**MYH8 – Myosin heavy chain 8, Sus scrofa**

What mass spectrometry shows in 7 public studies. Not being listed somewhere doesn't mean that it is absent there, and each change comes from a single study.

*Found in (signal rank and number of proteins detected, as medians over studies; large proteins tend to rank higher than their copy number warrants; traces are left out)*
longissimus dorsi muscle: no. 13 of 5100 (1 study)
skeletal muscle: no. 58 of 1900 (2 studies, 39 to 76)
fermented sausage (Sus scrofa with Lactococcus lactis): no. 80 of 1900 (1 study)
vocal fold: no. 130 of 1600 (1 study)
left atrium: no. 450 of 5200 (1 study)
right atrium: no. 460 of 5200 (1 study)
heart left ventricle: no. 870 of 2400 (2 studies, 47 to 1700)
right ventricle: no. 2600 of 5000 (1 study)
left ventricle: no. 2700 of 5000 (1 study)

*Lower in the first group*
longissimus dorsi muscle of small-body Lijiang pigs; 6 months vs 0 months old, small-body Lijiang pigs: 1.6x (n=3)